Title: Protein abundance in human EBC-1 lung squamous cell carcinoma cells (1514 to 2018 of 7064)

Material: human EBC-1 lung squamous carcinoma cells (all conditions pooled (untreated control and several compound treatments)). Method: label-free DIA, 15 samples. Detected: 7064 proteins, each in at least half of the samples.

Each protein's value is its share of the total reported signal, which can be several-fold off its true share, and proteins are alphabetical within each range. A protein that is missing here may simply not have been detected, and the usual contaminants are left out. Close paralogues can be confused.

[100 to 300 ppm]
ABHD10 [Q9NUJ1]; ABHD11 [Q8NFV4]; ACAA2 [P42765]; ACSL3 [O95573]; ADAM15 [Q13444]; ADAR [P55265]; ADD1 [P35611]; ADI1 [Q9BV57]; ADIRF [Q15847]; ADPRS [Q9NX46]; AFG3L2 [Q9Y4W6]; AGK [Q53H12]; AGPS [O00116]; AKAP8L [Q9ULX6]; AKR7A2 [O43488]; ANP32E [Q9BTT0]; AP2A1 [O95782]; ARF6 [P62330]; ARL2BP [Q9Y2Y0]; ASXL2 [Q76L83]; ATOX1 [O00244]; ATP1B1 [P05026].
ATP5ME [P56385]; ATP6V0A1 [Q93050]; ATRAID [Q6UW56]; B3KNG6 (cDNA FLJ14554 fis, clone NT2RM2001839, highly similar to Calumenin); BET1 [O15155]; BPNT2 [Q9NX62]; BRD4 [O60885]; BTF3 [P20290]; CCDC85C [A6NKD9]; CCND1 [P24385]; CD151 [P48509]; CD44 [P16070]; CD47 [Q08722]; CD74 [P04233]; CD99 [P14209]; CDH3 [P22223]; CDK11A [Q9UQ88]; CDK6 [Q00534]; CHMP3 [Q9Y3E7]; CHMP5 [Q9NZZ3]; CHTOP [Q9Y3Y2]; CKMT1A [P12532].
CMAS [Q8NFW8]; COA3 [Q9Y2R0]; COASY [Q13057]; COMMD4 [Q9H0A8]; COPS3 [Q9UNS2]; COPS6 [Q7L5N1]; CRIP2 [P52943]; CSNK2A2 [P19784]; CSTF3 [Q12996]; CTPS1 [P17812]; CTSV [O60911]; CUL4B [Q13620]; DAD1 [P61803]; DCTPP1 [Q9H773]; DDAH1 [O94760]; DDI2 [Q5TDH0]; DDX23 [Q9BUQ8]; DDX42 [Q86XP3]; DHCR24 [Q15392]; DIDO1 [Q9BTC0]; DLG1 [Q12959]; DNAAF5 [Q86Y56].
DNAJB1 [P25685]; DNASE2 [O00115]; DYNC1LI1 [Q9Y6G9]; ECPAS [Q5VYK3]; EDC4 [Q6P2E9]; EHD4 [Q9H223]; EIF2AK2 [P19525]; EIF3D [O15371]; EIF4EBP2 [Q13542]; EIF5B [O60841]; EMC7 [Q9NPA0]; ENO3 [P13929]; ENOPH1 [Q9UHY7]; EPB41L1 [Q9H4G0]; EPDR1 [Q9UM22]; EPHA2 [P29317]; EPHX1 [P07099]; EPS8 [Q12929]; ERGIC1 [Q969X5]; EVPL [Q92817]; EXOSC10 [Q01780]; F4ZW66 (NF110b).
FABP5 [Q01469]; FAM136A [Q96C01]; FAM162A [Q96A26]; FARSA [Q9Y285]; FHL2 [Q14192]; FKBP9 [O95302]; FLII [Q13045]; FOXK1 [P85037]; FRYL [O94915]; GALNT2 [Q10471]; GALNT7 [Q86SF2]; GAR1 [Q9NY12]; GBE1 [Q04446]; GBF1 [Q92538]; GET3 [O43681]; GFM1 [Q96RP9]; GLS [O94925]; GNG10 [P50151]; GNG12 [Q9UBI6]; GOSR2 [O14653]; GPX4 [P36969]; GRWD1 [Q9BQ67].
GSDMD [P57764]; GTF3C2 [Q8WUA4]; GYG1 [P46976]; HARS1 [P12081]; HAT1 [O14929]; HDAC1 [Q13547]; HEATR1 [Q9H583]; HMBS [P08397]; HMG20A [Q9NP66]; HMGA2 [P52926]; HPF1 [Q9NWY4]; HS1BP3 [Q53T59]; HSD17B10 [Q99714]; HTATIP2 [Q9BUP3]; IARS2 [Q9NSE4]; IDE [P14735]; IDI1 [Q13907]; IGF2BP2 [Q9Y6M1]; IGF2BP3 [O00425]; IK [Q13123]; INF2 [Q27J81]; ISYNA1 [Q9NPH2].
ITGA3 [P26006]; ITGA6 [P23229]; IVD [P26440]; KDM1A [O60341]; KRR1 [Q13601]; KYAT3 [Q6YP21]; L2HGDH [Q9H9P8]; LAD1 [O00515]; LAMTOR1 [Q6IAA8]; LAMTOR4 [Q0VGL1]; LAMTOR5 [O43504]; LARP7 [Q4G0J3]; LEO1 [Q8WVC0]; LPCAT1 [Q8NF37]; LSS [P48449]; LUC7L [Q9NQ29]; MACROH2A2 [Q9P0M6]; MAPK13 [O15264]; MAPK3 [P27361]; MAVS [Q7Z434]; MEMO1 [Q9Y316]; MFAP1 [P55081].
MMGT1 [Q8N4V1]; MOB1B [Q7L9L4]; MORF4L2 [Q15014]; MOV10 [Q9HCE1]; MRPL14 [Q6P1L8]; MRPL28 [Q13084]; MRPL30 [Q8TCC3]; MRPL58 [Q14197]; MRPS12 [O15235]; MRPS25 [P82663]; MRPS30 [Q9NP92]; MRPS33 [Q9Y291]; MRPS6 [P82932]; MRPS7 [Q9Y2R9]; MTAP [Q13126]; MTCH1 [Q9NZJ7]; MTCH2 [Q9Y6C9]; MYCBP [Q99417]; NAGLU [P54802]; NCBP2 [P52298]; NCK1 [P16333]; NCOR2 [Q9Y618].
NDUFA7 [O95182]; NDUFA9 [Q16795]; NDUFB7 [P17568]; NDUFB9 [Q9Y6M9]; NDUFS2 [O75306]; NDUFS3 [O75489]; NDUFS8 [O00217]; NDUFV1 [P49821]; NDUFV2 [P19404]; NFYC [Q13952]; NHLRC2 [Q8NBF2]; NHP2 [Q9NX24]; NHSL3 [Q9P206]; NIP7 [Q9Y221]; NMT1 [P30419]; NOMO2 [Q5JPE7]; NT5DC1 [Q5TFE4]; NUDT9 [Q9BW91]; NUP50 [Q9UKX7]; NUP58 [Q9BVL2]; OARD1 [Q9Y530]; OGA [O60502].
OGFR [Q9NZT2]; OPA1 [O60313]; OSBP [P22059]; OXCT1 [P55809]; PAK1 [Q13153]; PALM2AKAP2 [Q9Y2D5]; PARN [O95453]; PDCL3 [Q9H2J4]; PDLIM7 [Q9NR12]; PELP1 [Q8IZL8]; PEX19 [P40855]; PICALM [Q13492]; PIN4 [Q9Y237]; PIP4K2C [Q8TBX8]; PLD3 [Q8IV08]; PLPBP [O94903]; PMM2 [O15305]; POGLUT3 [Q7Z4H8]; POMP [Q9Y244]; POTEF [A5A3E0]; PPCS [Q9HAB8]; PPIG [Q13427].
PPIH [O43447]; PPIL3 [Q9H2H8]; PPP1R10 [Q96QC0]; PPP3CA [Q08209]; PRKAR2A [P13861]; PRPS1 [P60891]; PRPS2 [P11908]; PSMB5 [P28074]; PSME3IP1 [Q9GZU8]; RAB2A [P61019]; RBM22 [Q9NW64]; RDH11 [Q8TC12]; REXO2 [Q9Y3B8]; RFC2 [P35250]; RFC4 [P35249]; RIDA [P52758]; RNF25 [Q96BH1]; RPAP3 [Q9H6T3]; RPL37A [P61513]; RPS6KA3 [P51812]; RSL1D1 [O76021]; S100A2 [P29034].
SAE1 [Q9UBE0]; SCOC [Q9UIL1]; SDF4 [Q9BRK5]; SEC11A [P67812]; SFSWAP [Q12872]; SLC25A10 [Q9UBX3]; SLFN5 [Q08AF3]; SNX2 [O60749]; SPINT2 [O43291]; SPR [P35270]; SRP54 [P61011]; SRP72 [O76094]; SRPK2 [P78362]; SRPRB [Q9Y5M8]; STAU1 [O95793]; STIM1 [Q13586]; STOML2 [Q9UJZ1]; STX8 [Q9UNK0]; SUCLG2 [Q96I99]; SUPT5H [O00267]; TACO1 [Q9BSH4]; TATDN1 [Q6P1N9].
TFRC [P02786]; THUMPD1 [Q9NXG2]; TIMM21 [Q9BVV7]; TM9SF4 [Q92544]; TMCO1 [Q9UM00]; TMEM165 [Q9HC07]; TMEM205 [Q6UW68]; TOMM34 [Q15785]; TOP2A [P11388]; TPD52 [P55327]; TRIP13 [Q15645]; TSN [Q15631]; TSR1 [Q2NL82]; TST [Q16762]; TXLNA [P40222]; UBA6 [A0AVT1]; UBAP2L [Q14157]; UBE2E2 [Q96LR5]; UBE2S [Q16763]; UBLCP1 [Q8WVY7]; UBQLN2 [Q9UHD9]; UFD1 [Q92890].
UGP2 [Q16851]; UPF1 [Q92900]; UPP1 [Q16831]; UQCR10 [Q9UDW1]; USP10 [Q14694]; UTP14A [Q9BVJ6]; VAC14 [Q08AM6]; VRK1 [Q99986]; WDR18 [Q9BV38]; YAP1 [P46937]; YARS2 [Q9Y2Z4]; YTHDF3 [Q7Z739]; YY2 [O15391]; ZFR [Q96KR1]; ZNRD2 [O60232].

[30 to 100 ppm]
AACS [Q86V21]; AASDHPPT [Q9NRN7]; ABHD16A [O95870]; ACAA1 [P09110]; ACT [Q562Z4]; ACYP1 [P07311]; ADAM10 [O14672]; AGA [P20933]; ALCAM [Q13740]; ALDH16A1 [Q8IZ83]; ANXA4 [P09525]; APEH [P13798]; APOO [Q9BUR5]; ARFGAP2 [Q8N6H7]; ARHGAP1 [Q07960]; ARHGEF12 [Q9NZN5]; ARL6IP1 [Q15041]; ARPC1B [O15143]; ATP2C1 [P98194]; ATP6V1C1 [P21283]; ATP7A [Q04656]; BAIAP2 [Q9UQB8]; BAZ1B [Q9UIG0]; BOP1 [Q14137]; BPNT1 [O95861]; C11orf98 [E9PRG8]; CBFB [Q13951]; CDC37 [Q16543]; CDKN2AIPNL [Q96HQ2].
CDKN2B [P42772]; CELF1 [Q92879]; CENPF [P49454]; CEPT1 [Q9Y6K0]; CHCHD4 [Q8N4Q1]; CHERP [Q8IWX8]; CHMP2A [O43633]; CHTF18 [Q8WVB6]; CIAO1 [O76071]; CIAO2B [Q9Y3D0]; CKS2 [P33552]; CLIP1 [P30622]; CLMN [Q96JQ2]; CNPY4 [Q8N129]; COPS7B [Q9H9Q2]; COX7A2L [O14548]; CPOX [P36551]; CPT2 [P23786]; CREB1 [P16220]; CSRP1 [P21291]; CSTF2T [Q9H0L4]; CTNNBL1 [Q8WYA6]; CTSA [P10619]; DCTN3 [O75935]; DDX24 [Q9GZR7]; DGAT1 [O75907]; DKC1 [O60832]; DNAJC7 [Q99615]; DNMT1 [P26358].
DRAP1 [Q14919]; EIF2B4 [Q9UI10]; EMG1 [Q92979]; EPB41L2 [O43491]; ERLIN1 [O75477]; EXOSC6 [Q5RKV6]; FAF2 [Q96CS3]; FAM107B [Q9H098]; FAM210A [Q96ND0]; FTO [Q9C0B1]; FUT8 [Q9BYC5]; GAA [P10253]; GALNT3 [Q14435]; GART [P22102]; GCA [P28676]; GLG1 [Q92896]; HGS [O14964]; HK1 [P19367]; HMGN5 [P82970]; IDS [P22304]; IFRD1 [O00458]; IGBP1 [P78318]; IPO4 [Q8TEX9]; ITPA [Q9BY32]; LANCL2 [Q9NS86]; LETM1 [O95202]; LGMN [Q99538]; LMCD1 [Q9NZU5]; LONP1 [P36776].
LPXN [O60711]; LSM2 [Q9Y333]; MAP1S [Q66K74]; MAPKAPK5 [Q8IW41]; MARK2 [Q7KZI7]; MED13L [Q71F56]; MPST [P25325]; MRPL11 [Q9Y3B7]; MRPL17 [Q9NRX2]; MRPL24 [Q96A35]; MRPL32 [Q9BYC8]; MRPL49 [Q13405]; MRPL9 [Q9BYD2]; MRPS14 [O60783]; MRPS16 [Q9Y3D3]; MTX1 [Q13505]; NAPRT [Q6XQN6]; NCEH1 [Q6PIU2]; NCOA5 [Q9HCD5]; NDUFB8 [O95169]; NEU1 [Q99519]; NFU1 [Q9UMS0]; NIPSNAP2 [O75323]; NOL11 [Q9H8H0]; NOL3 [O60936]; NPLOC4 [Q8TAT6]; NSF [P46459]; NUDCD2 [Q8WVJ2]; NUP214 [P35658].
OSTF1 [Q92882]; OTUD4 [Q01804]; P4HA2 [O15460]; PAIP2 [Q9BPZ3]; PAWR [Q96IZ0]; PBK [Q96KB5]; PCYOX1 [Q9UHG3]; PDCD10 [Q9BUL8]; PDHB [P11177]; PEF1 [Q9UBV8]; PFKL [P17858]; PGRMC2 [O15173]; PHC2 [Q8IXK0]; PLRG1 [O43660]; PMPCA [Q10713]; PNPLA8 [Q9NP80]; POLA2 [Q14181]; POLR1G [O15446]; POLR2C [P19387]; PPIE [Q9UNP9]; PPP6C [O00743]; PPP6R3 [Q5H9R7]; PQBP1 [O60828]; PRIM2 [P49643]; PRPF3 [O43395]; PRPF31 [Q8WWY3]; PRPF40A [O75400]; PRRC1 [Q96M27]; PSMD5 [Q16401].
PTPA [Q15257]; PYCR3 [Q53H96]; PYM1 [Q9BRP8]; Q96DP0 (NADH dehydrogenase [ubiquinone] flavoprotein 3, mitochondrial); Q96GD7 (CSDA protein); RAVER1 [Q8IY67]; RBM10 [P98175]; REEP5 [Q00765]; RPP30 [P78346]; RRP12 [Q5JTH9]; RRP9 [O43818]; RRS1 [Q15050]; SCRIB [Q14160]; SDAD1 [Q9NVU7]; SF3B4 [Q15427]; SLC35B2 [Q8TB61]; SLC4A1AP [Q9BWU0]; SLC7A5 [Q01650]; SMAD3 [P84022]; SMG6 [Q86US8]; SMU1 [Q2TAY7]; SNRNP40 [Q96DI7]; SNX5 [Q9Y5X3]; SPAG9 [O60271]; STAG1 [Q8WVM7]; STX7 [O15400]; SUPV3L1 [Q8IYB8]; TBCB [Q99426]; TERF2IP [Q9NYB0].
TIAL1 [Q01085]; TM9SF2 [Q99805]; TMED1 [Q13445]; TOMM22 [Q9NS69]; TRAPPC3 [O43617]; TRMT10C [Q7L0Y3]; TRMT6 [Q9UJA5]; TSFM [P43897]; TTC9C [Q8N5M4]; TWF2 [Q6IBS0]; U2SURP [O15042]; UBAC1 [Q9BSL1]; UBASH3B [Q8TF42]; UBR7 [Q8N806]; UBXN7 [O94888]; UCHL5 [Q9Y5K5]; USP6NL [Q92738]; UTP3 [Q9NQZ2]; VAV2 [P52735]; VIRMA [Q69YN4]; VPS13C [Q709C8]; VPS33A [Q96AX1]; VTI1B [Q9UEU0]; WDR43 [Q15061]; WWC3 [Q9ULE0]; XRCC1 [P18887]; YKT6 [O15498]; YY1 [P25490]; ZCCHC8 [Q6NZY4].
ZFP91 [Q96JP5].